**LPC 24:2**

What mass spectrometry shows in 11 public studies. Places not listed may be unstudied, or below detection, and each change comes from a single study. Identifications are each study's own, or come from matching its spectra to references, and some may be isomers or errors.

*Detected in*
- liver (Mus musculus) | 2 studies
- blood plasma (Mus musculus) | 2 studies
- cerebral cortex (Mus musculus) | 1 study
- ear skin (Mus musculus) | 1 study
- blood serum (Mus musculus) | 1 study
- lung (Mus musculus) | 1 study
- bone marrow-derived macrophages (Mus musculus) | 1 study
- blood serum (Rattus norvegicus) | 1 study
- blood plasma (Rattus norvegicus) | 1 study

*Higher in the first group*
- Spade vs wild type at 10 weeks — ear skin of mice at 10 weeks of age — 4.8× (n=3)
- colorectal cancer vs healthy controls — human feces — 2.1× (n=30)

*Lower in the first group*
- LPS plus IFNγ vs untreated — bone marrow-derived macrophages from mice — 1.6× (n=4)